FDX1, Ferredoxin-1, chloroplastic in Zea mays [P27787]

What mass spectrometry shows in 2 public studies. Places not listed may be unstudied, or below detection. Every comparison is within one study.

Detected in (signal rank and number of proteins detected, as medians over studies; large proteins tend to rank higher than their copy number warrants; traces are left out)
* leaf (Zea mays with Bipolaris maydis)  no. 150 of 680 (1 study)

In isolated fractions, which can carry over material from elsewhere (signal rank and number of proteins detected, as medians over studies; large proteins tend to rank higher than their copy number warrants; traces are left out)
* leaf, depleted of abundant proteins  no. 330 of 2100 (1 study)

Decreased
* drought (10 days) vs well-watered, in inbred B73 [RuBisCO-depleted leaf extracts of maize inbred B73]: 3.1-fold (n=3)